**Regucalcin (RGN) in Homo sapiens**

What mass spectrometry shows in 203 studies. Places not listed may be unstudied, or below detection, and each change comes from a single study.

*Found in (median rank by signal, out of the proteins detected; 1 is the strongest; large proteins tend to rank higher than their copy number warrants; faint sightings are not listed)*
• adrenal gland: rank 400 of 6300 (3 studies, 280 to 740)
• primary hepatocytes: rank 470 of 4900 (3 studies, 410 to 520)
• bile: rank 330 of 2000 (2 studies, 240 to 420)
• hepatocytes: rank 450 of 3500 (7 studies, 250 to 1300)
• liver: rank 560 of 4800 (18 studies, middle half 340 to 750)
• skeletal muscle fibers: rank 350 of 1800 (3 studies, 77 to 1300)
• brainstem: rank 710 of 4000 (1 study)
• NCI-H660 cells: rank 1100 of 9500 (1 study)
• breast: rank 1200 of 7300 (1 study)
• feces: rank 350 of 610 (1 study)
• metastatic pancreatic ductal adenocarcinoma tumor: rank 1200 of 7000 (1 study)
• hepatocyte spheroids: rank 860 of 3200 (3 studies, 830 to 990)
• exocrine pancreas parenchyma: rank 1200 of 5900 (1 study)
• motor cortex: rank 870 of 3000 (1 study)
• adrenal medulla: rank 790 of 2400 (1 study)
• kidney tubulointerstitium: rank 1400 of 6800 (1 study)
• kidney: rank 930 of 3200 (7 studies, 310 to 2700)
• Huh7 cells (Homo sapiens with Severe acute respiratory syndrome coronavirus 2): rank 1100 of 4200 (1 study)
• kidney cortex: rank 1100 of 4600 (2 studies, 920 to 1400)
• articular chondrocytes: rank 1400 of 7200 (1 study)
• cartilage chondrocytes: rank 960 of 3100 (1 study)
• liver spheroids: rank 1100 of 3700 (2 studies, 940 to 1200)
• lymph node perfusate: rank 680 of 1500 (1 study)
• jejunal enterocytes: rank 1400 of 6200 (1 study)
• exocrine pancreas: rank 1500 of 5800 (2 studies, 1300 to 1600)
• myocardium: rank 1500 of 6000 (1 study)
• blood: rank 610 of 950 (1 study)
• prefrontal cortex: rank 1400 of 5100 (2 studies, 840 to 2000)
• pancreatic stroma: rank 1500 of 5300 (1 study)
• thoracic aorta: rank 1700 of 6800 (1 study)
• perirhinal cortex: rank 1400 of 4900 (1 study)
• pancreas: rank 1100 of 2600 (5 studies, 570 to 2300)
• entorhinal cortex: rank 1500 of 4800 (1 study)
• choroid plexus organoids: rank 1700 of 6300 (1 study)
• brain: rank 1300 of 3700 (2 studies)
• cerebral cortex: rank 1700 of 5600 (3 studies, 1700 to 2100)
• olfactory bulb: rank 1200 of 3000 (2 studies, 1100 to 1400)
• prostate: rank 1200 of 2500 (1 study)
• retina: rank 1500 of 4100 (2 studies, 1400 to 1600)
• medulla oblongata: rank 1300 of 2900 (1 study)
• white matter: rank 1500 of 3600 (3 studies, 890 to 2000)
• kidney tubules: rank 1800 of 5000 (1 study)
• cerebellum: rank 1500 of 3700 (5 studies, 1500 to 2400)
• dorsolateral prefrontal cortex: rank 1400 of 2800 (1 study)
• femoral artery: rank 1600 of 3600 (1 study)
• soleus muscle: rank 1600 of 3600 (1 study)
• CA1 region of hippocampus: rank 2000 of 5300 (1 study)
• anterior lens capsule: rank 2100 of 5500 (1 study)
• Caco-2 cells: rank 1900 of 4700 (4 studies, 780 to 4900)
• foreskin fibroblasts: rank 1900 of 4800 (1 study)
• aortic valve: rank 1800 of 3800 (1 study)
• frontal cortex: rank 1800 of 4100 (3 studies, 1400 to 1900)
• substantia nigra: rank 2000 of 5000 (2 studies, 840 to 3200)
• CD4+CCR6+ T cells: rank 2000 of 5000 (1 study)
• Purkinje cells: rank 1700 of 3400 (1 study)
• right atrium: rank 2100 of 5200 (2 studies, 1800 to 2400)
• jejunal mucosa: rank 2400 of 6400 (1 study)
• pancreatic islets: rank 2100 of 4700 (3 studies, 1100 to 3000)
• HepAD38 cells: rank 2000 of 4400 (1 study)
• dentate gyrus: rank 2100 of 4900 (1 study)
• liver metastasis: rank 2600 of 7000 (1 study)
• lymph node: rank 1400 of 2000 (1 study)
• Huh7 cells: rank 3100 of 9000 (4 studies, 2400 to 3900)
• IMR-90 cells: rank 2800 of 7500 (1 study)
• skeletal muscle: rank 2200 of 4400 (2 studies, 1900 to 2500)
• subcutaneous adipose tissue: rank 2300 of 4800 (2 studies, 1800 to 2800)
• lung: rank 3100 of 8300 (2 studies, 3000 to 3100)
• C3A cells: rank 2000 of 3400 (1 study)
• hippocampus: rank 2200 of 4200 (3 studies, 1200 to 2600)
• HepG2 cells: rank 2900 of 7200 (15 studies, middle half 2500 to 3700)
• pancreatic neuroendocrine neoplasm: rank 2900 of 7000 (1 study)
• mitral valve: rank 1900 of 3000 (1 study)
• heart: rank 2300 of 4200 (1 study)
• thyroid gland: rank 2300 of 4100 (2 studies, 2200 to 2500)
• left ventricle myocardium: rank 1900 of 2800 (1 study)
• LP-1 cells: rank 3300 of 8100 (1 study)
• heart left ventricle: rank 3100 of 6800 (2 studies, 2400 to 3700)
• left ventricle: rank 2800 of 5600 (4 studies, 2400 to 4200)
• induced hepatocytes: rank 3000 of 5900 (1 study)
• OPM-2 cells: rank 3500 of 8100 (1 study)
• premotor cortex: rank 2500 of 3700 (1 study)
• left atrium: rank 2900 of 5300 (1 study)
• synovial membrane: rank 3500 of 7000 (1 study)
• cerebral organoids: rank 3300 of 6100 (1 study)
• interventricular septum: rank 3100 of 5400 (1 study)
• HFF-1 cells: rank 2700 of 4000 (1 study)
• granulosa cells: rank 3200 of 5700 (1 study)
• VL-17A cells: rank 3400 of 6100 (1 study)
• high-grade glioma: rank 3000 of 4600 (1 study)
• skin tumor: rank 3600 of 6500 (1 study)
• medulloblastoma: rank 4200 of 8200 (1 study)
• medulloblastoma tumor: rank 4200 of 8300 (1 study)
• K562 cells: rank 4100 of 7700 (2 studies, 3300 to 4900)
• pancreatic tumor: rank 4400 of 8200 (2 studies, 3400 to 5300)
• gingival fibroblasts (Homo sapiens with Human alphaherpesvirus 1): rank 3600 of 5200 (1 study)
• Huh7 cells (Homo sapiens with SARS coronavirus): rank 4000 of 6500 (1 study)
• THP-1 cells: rank 4200 of 6400 (1 study)
• Huh7 cells (Homo sapiens with MERS coronavirus): rank 4300 of 6900 (1 study)
• glioblastoma: rank 4800 of 8300 (2 studies, 3800 to 5800)
• placenta barrier model: rank 4700 of 7200 (1 study)
• iPSC-derived neurons: rank 4600 of 6600 (1 study)
• Ewing sarcoma cells: rank 5000 of 7300 (1 study)
• Caco-2 cells (Homo sapiens with Severe acute respiratory syndrome coronavirus 2): rank 5100 of 7400 (1 study)
• valve interstitial cells: rank 5300 of 7600 (1 study)
• ovarian tumor: rank 6100 of 8900 (1 study)
• colorectal tumor: rank 6800 of 10000 (1 study)
• 1321N1 cells: rank 7500 of 11000 (1 study)

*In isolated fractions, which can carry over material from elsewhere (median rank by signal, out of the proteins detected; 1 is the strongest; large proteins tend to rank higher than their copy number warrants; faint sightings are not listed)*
• primary hepatocytes, culture medium: rank 220 of 870 (1 study)
• retina, lysis buffer extract: rank 540 of 4400 (1 study)
• KE-37 cells, centrosomes: rank 500 of 3000 (1 study)
• brain microvascular endothelial cells, extracellular vesicles: rank 360 of 1500 (1 study)
• hippocampus, lysis buffer extract: rank 620 of 4300 (1 study)
• liver, RIPA-soluble fraction: rank 510 of 2200 (1 study)
• retina, RIPA buffer extract: rank 800 of 4600 (1 study)
• hippocampus, RIPA buffer extract: rank 780 of 4200 (1 study)
• angular gyrus, sarkosyl-insoluble fraction: rank 840 of 4000 (1 study)
• PANC-1 cells, extracellular vesicles: rank 750 of 2500 (1 study)
• white matter, extracellular vesicles: rank 970 of 3500 (1 study)
• IMR-90 cells, insoluble fraction: rank 1500 of 7300 (1 study)

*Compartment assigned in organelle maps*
• cytoplasm: liver
• cytosol: SGBS adipocytes

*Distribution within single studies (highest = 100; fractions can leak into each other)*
• haematopoietic and lymphoid cancer cell lines 100, liver cancer cell lines 85, prostate cancer cell lines 46, bone cancer cell lines 33, down to autonomic ganglia cancer cell lines 14
• hepatocytes 100
• COG-LL-394h cells 100, COG-LL-355h cells 94, TALL-104 cells 79, COG-LL-402h cells 73, down to RPMI-8402 cells 13
• HuH-1 cells 100, HuH-6 cells 56, HepG2 cells 32, Huh7 cells 30, down to SNU-182 cells 1
• HuH-1 cells 100, Huh-6 cells 56, HepG2 cells 32, Huh7 cells 30, down to SNU-182 cells 1
• fractions of MDA-MB-231 cells: small extracellular vesicles 100, large extracellular vesicles 82, motile vesicles 8, blebbisomes 7

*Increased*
• human A549 lung carcinoma cells; cisplatin vs dimethylformamide vehicle: 1.6x (n=5)
• normal human dermal fibroblasts cultured in vitro; conversion into adipocyte-like cells vs non-converted fibroblasts: 3.5x (n=6)
• embryoid bodies differentiated from human hi12 iPSCs; SBDS siRNA vs AllStars control siRNA: 1.5x (n=3)
• embryoid bodies differentiated from human H9 embryonic stem cells vs human H9 embryonic stem cells; embryoid body differentiation vs undifferentiated stem cells: 1.3x (n=3)
• embryoid bodies differentiated from human HS980 embryonic stem cells vs human HS980 embryonic stem cells; embryoid body differentiation vs undifferentiated stem cells: 2.5x (n=3)
• human foreskin fibroblast line hFF; SBDS siRNA vs AllStars control siRNA, 4 days: 1.3x (n=3)
• human HT-1080 fibrosarcoma cells; RSL3 vs vehicle (DMSO): 1.6x (n=3)
• induced hepatocytes differentiated from human iPSCs in culture vs human induced pluripotent stem cells; induced hepatocytes vs iPSCs, both control: quantified only in iHep control (n=5)
• decellularized extracellular matrix deposited by iPSC-derived cardiac fibroblasts; pro-fibrotic conditions (no bFGF, higher seeding density) vs control (bFGF): 2.8x (n=3)
• human KOLF2.1J iPSCs differentiated into neurons in culture; day 21 of neuronal differentiation vs undifferentiated iPSCs: quantified only in day 21 (n=5)
• human Ff-I01 iPSCs differentiated into hepatocyte-like cells in 2D culture; day 11 of differentiation vs day 0 iPSCs: 2.7x (n=3)
• human Ff-I01 iPSCs differentiated into hepatocyte-like cells in 2D culture; day 13 of differentiation vs day 0 iPSCs: 6x (n=3)
• human Ff-I01 iPSCs differentiated into hepatocyte-like cells in 2D culture; day 17 of differentiation vs day 0 iPSCs: 31x (n=2)
• human Ff-I01 iPSCs differentiated into hepatocyte-like cells in 2D culture; day 21 of differentiation vs day 0 iPSCs: 62x (n=3)
• human K562 chronic myeloid leukemia cells and their imatinib-resistant derivative ImR; imatinib-resistant ImR vs parental K562, both drug-free: 3.3x (n=4)
• human LNCaP cells; compound T (48 h) vs DMSO: 8.1x (n=3)
• human MM.1S multiple myeloma cells; E14 (1 µM, 18 h) vs DMSO: 1.7x (n=4)
• human NCI-H660 cells; compound T (48 h) vs DMSO: 1.5x (n=3)
• human OCI-Ly7 diffuse large B cell lymphoma cells; EZH2 inhibitor vs DMSO: 2.4x (n=4)
• human PANC-1 pancreatic cancer cells; RMC-7977 (24 h) vs DMSO: 1.7x (n=3)
• human PANC-1 pancreatic cancer cells; RMC-7977 (168 h) vs DMSO: 3x (n=3)
• human SU-DHL-6 diffuse large B cell lymphoma cells; EZH2 inhibitor vs DMSO: 2x (n=4)
• human SU-DHL-6 diffuse large B cell lymphoma cells; DOT1L inhibitor plus EZH2 inhibitor vs DMSO: 2.6x (n=4)
• post-mortem middle temporal lobe grey matter from human donors; early-onset Alzheimer's disease vs age-matched cognitively unimpaired younger controls: 1.9x (n=11)

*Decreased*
• adrenal gland tissue from children; adrenocortical tumour vs normal adrenal tissue: 1.7x (n=32)
• surgically resected breast tissue from patients with triple-negative breast cancer; triple-negative breast tumor vs matched adjacent non-tumor tissue: 2.3x (n=9)
• human C3A hepatocellular carcinoma cells; 3D culture vs 2D culture: 2x (n=3)
• microdissected parenchymal regions of pancreas from pancreatic ductal adenocarcinoma patients; neoplastic parenchyma vs histologically healthy acinar parenchyma: 3.6x (n=9)
• 3D spheroids of primary human hepatocytes; serum-free substitute vs fetal bovine serum at seeding, 1 week culture: 1.8x (n=4)
• human Huh7 hepatoma cells; MERS-CoV infection (24 h) vs mock: 1.3x (n=3)
• NP-40-soluble fraction of human IMR90 lung fibroblasts; replicative senescent vs proliferative: 1.7x (n=4)
• proliferative early-passage human IMR90 lung fibroblasts; Inflachromene (5 days) vs untreated: 2.6x (n=3)
• proliferative early-passage human IMR90 lung fibroblasts; serum starvation (0.01% FBS, 1 day) vs complete medium: 3.8x (n=3)
• human IMR90 lung fibroblasts; 8 uM Bortezomib (4 h) vs untreated, proliferative cells: 1.5x (n=4)
• human IMR90 lung fibroblasts; 8 uM Bortezomib (4 h) vs untreated, senescent cells: 1.6x (n=4)
• human induced pluripotent stem cells 201B7 vs human dermal fibroblasts HDF1388 in culture; iPSC 201B7 vs parental dermal fibroblasts: quantified only in Fibroblasts (n=3)
• human JMSU1 bladder cancer cells; erdafitinib-resistant vs parental: 2.2x (n=3)
• liver tissue from patients with hepatocellular carcinoma; hepatocellular carcinoma tumor vs adjacent non-tumor tissue: 5.6x (n=124)
• liver tissue of hepatocellular carcinoma patients; hepatocellular carcinoma tumor vs matched adjacent non-tumor tissue: 4x (n=8)
• formalin-fixed paraffin-embedded liver tissue from patients with hepatocellular carcinoma; lymphocyte-rich hepatocellular carcinoma vs adjacent normal tissue: 2.7x (n=13)
• immune cell-depleted cell pellets (tumor, hepatocyte and stromal cells) from liver tissue of patients with hepatocellular carcinoma; hepatocellular carcinoma tumor vs adjacent non-tumorous liver: 5.3x (n=29)
• RIPA-soluble protein fraction of human liver tissue; severe alcohol-related hepatitis vs healthy liver: 5.3x (n=11)
• RIPA-soluble protein fraction of human liver tissue; alcohol-related cirrhosis vs healthy liver: 1.6x (n=11)
• RIPA-soluble protein fraction of human liver tissue; severe alcohol-related hepatitis vs alcohol-related cirrhosis: 3.2x (n=12)
• lung tissue of non-small cell lung cancer patients; lung tumor vs normal tumor-adjacent tissue: 2.7x (n=25)
• early-stage non-small cell lung cancer tumours; squamous cell carcinoma vs adenocarcinoma: 1.6x (n=32)
• early-stage non-small cell lung cancer tumours; large cell carcinoma vs adenocarcinoma: 1.7x (n=22)
• CD14+ monocytes purified from human peripheral blood and cultured 4 h in RPMI with 5% FCS; LPS (100 ng/ml, 4 h) vs unstimulated: quantified only in TRAPS unstimulated (n=5)
• human OPM2 multiple myeloma cells; 3 nM carfilzomib (16 h) vs DMSO: 1.5x (n=3)
• formalin-fixed paraffin-embedded pancreas tissue from people; acinar cell carcinoma vs normal: 2.8x (n=9)
• formalin-fixed paraffin-embedded pancreas tissue from people; pancreatoblastoma vs normal: 5.6x (n=9)
• formalin-fixed paraffin-embedded pancreas tissue from people; pancreatic ductal adenocarcinoma vs normal: quantified only in normal (n=9)
• in vitro differentiated human SGBS adipocytes; 10 µM TBBPA vs DMSO (8 days): 1.6x (n=4)
• in vitro differentiated human SGBS adipocytes; 10 µM TCBPA vs DMSO (8 days): 1.6x (n=4)

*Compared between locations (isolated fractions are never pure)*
• extracellular vesicles isolated by density gradient from postmortem brain tissue of individuals with Alzheimer's disease; density fraction 4 (endo-lysosomal-enriched EVs) vs fraction 1 (plasma membrane-enriched EVs): 1.7x lower (n=8)
• cortical brain tissue of healthy adult humans; isolated cerebral vessels vs bulk cortical tissue: 13x lower (n=4)
• laser-capture microdissected formalin-fixed lung tissue from humans; fibroblastic foci vs IPF alveoli: 3.2x lower (n=12)
• Homo sapiens; hepatic stellate cells vs hepatocytes: quantified only in Hepatocytes (n=3)
• Homo sapiens; HepG2 cells vs PH5CH hepatocytes: 13x higher (n=3)
• Homo sapiens; liver sinusoidal endothelial cells vs hepatocytes: quantified only in Hepatocytes (n=3)
• extracellular vesicles from human MDA-MB-231 breast cancer cells; MoVes vs small EVs: 12x lower (n=3)
• Homo sapiens; ductal organoids vs exocrine tissue: quantified only in Exocrine tissue (n=2)
• Homo sapiens; islets vs exocrine tissue, non-pregnant: 3.1x lower (n=6)
• laser-microdissected formalin-fixed post-mortem human brain tissue; white matter vs cortex in control brain: 2.5x higher (n=3)

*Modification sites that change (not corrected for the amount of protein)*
• K244 acetylation (Q15493): human JJN3 multiple myeloma cells; KANSL2 knockout vs wild type: 2.1x lower (n=4)